Protein dif-1 (dif-1), Caenorhabditis elegans

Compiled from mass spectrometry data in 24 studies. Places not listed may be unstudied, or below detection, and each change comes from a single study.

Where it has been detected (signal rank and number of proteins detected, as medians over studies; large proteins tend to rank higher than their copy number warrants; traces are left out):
• gonad — #320 of 2500 (1 study)
• whole body — #1000 of 5200 (6 studies, 690 to 1300)
• L4 larva — #910 of 3800 (2 studies, 670 to 1200)
• whole animal — #1100 of 5000 (3 studies, 740 to 1600)
• intestine — #710 of 2100 (1 study)
• dauer larva — #860 of 3100 (1 study)
• young adult — #1100 of 5200 (2 studies, 710 to 1600)
• gravid adult — #1000 of 3400 (1 study)
• larva — #1000 of 3300 (1 study)
• whole organism — #1300 of 4100 (6 studies, 540 to 2600)
• adult worm — #1100 of 2100 (1 study)

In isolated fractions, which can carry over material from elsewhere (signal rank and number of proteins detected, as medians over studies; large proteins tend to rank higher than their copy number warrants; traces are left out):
• L4 larva, mitochondria — #590 of 5900 (1 study)
• whole animal, polysomes — #460 of 2900 (1 study)
• whole animal, insoluble fraction — #590 of 3900 (1 study)
• whole-animal lysate, insoluble fraction — #660 of 2700 (1 study)

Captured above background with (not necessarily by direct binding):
• antiserum co-immunoprecipitations from lysate of mixed-stage Caenorhabditis elegans worms; Hsp16.2 pull-down vs pre-immune serum control, at 20 °C: 2.4× (n=3)

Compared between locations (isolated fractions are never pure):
• Caenorhabditis elegans; gonad vs intestine, single-worm tissue: 2.3× higher (n=6)
• Caenorhabditis elegans; gonad vs intestine: 3.8× lower (n=3)